## Macaca mulatta PLBD1 (Phospholipase B-like)

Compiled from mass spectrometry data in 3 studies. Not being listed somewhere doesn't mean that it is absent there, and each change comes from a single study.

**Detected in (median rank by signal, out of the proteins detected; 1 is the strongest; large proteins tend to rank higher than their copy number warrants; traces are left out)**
- heart  rank 240 of 3300 (1 study)
- spleen  rank 380 of 6400 (1 study)
- seminal plasma  rank 320 of 1600 (1 study)
- lung  rank 840 of 6200 (1 study)
- thyroid gland  rank 840 of 5000 (1 study)
- skin of back  rank 1300 of 5300 (1 study)
- liver  rank 1500 of 4900 (1 study)
- duodenum  rank 1700 of 5900 (1 study)
- skeletal muscle  rank 1000 of 2000 (1 study)
- adrenal gland  rank 2200 of 7100 (1 study)
- thymus  rank 2300 of 6800 (1 study)
- pancreas  rank 2000 of 5300 (1 study)
- uterus  rank 2000 of 4800 (1 study)
- cecum  rank 2400 of 6500 (1 study)
- facial skin  rank 1800 of 3400 (1 study)
- fallopian tube  rank 2500 of 6400 (1 study)
- carotid artery  rank 2200 of 4500 (1 study)
- femoral artery  rank 2000 of 3500 (1 study)
- stomach  rank 2900 of 6600 (1 study)
- ovary  rank 2500 of 4400 (1 study)
- ileocecum  rank 3100 of 5300 (1 study)
- aortic arch  rank 3000 of 4800 (1 study)
- pituitary gland  rank 4200 of 7200 (1 study)
- kidney  rank 3800 of 5900 (1 study)

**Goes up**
- gestation day 110 vs day 85 — albumin-depleted amniotic fluid from pregnant rhesus macaques — 2.9x (n=7)
- gestation day 135 vs day 85 — albumin-depleted amniotic fluid from pregnant rhesus macaques — 2.9x (n=7)